SPBC21C3.19 – SDO1-like protein C21C3.19, Schizosaccharomyces pombe [Q9P7K6]

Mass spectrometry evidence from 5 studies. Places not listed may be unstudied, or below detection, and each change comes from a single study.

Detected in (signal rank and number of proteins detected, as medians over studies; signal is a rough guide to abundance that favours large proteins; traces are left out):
* cultured cells  no. 950 of 2300 (3 studies, 420 to 2500)

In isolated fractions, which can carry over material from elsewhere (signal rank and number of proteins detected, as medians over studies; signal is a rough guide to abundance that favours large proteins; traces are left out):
* cultured cells, culture medium  no. 83 of 2800 (1 study)

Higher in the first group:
* phosphate-free medium for 4 h vs before starvation — Schizosaccharomyces pombe whole-cell lysates — 2.4x
* phosphate-free medium for 8 h vs before starvation — Schizosaccharomyces pombe whole-cell lysates — 2.8x
* phosphate-free medium for 12 h vs before starvation — Schizosaccharomyces pombe whole-cell lysates — 2x

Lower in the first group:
* phosphate starvation for 12 h vs phosphate-replete medium — culture medium of Schizosaccharomyces pombe cells grown in defined synthetic medium for 12 h — 8.2x (n=3)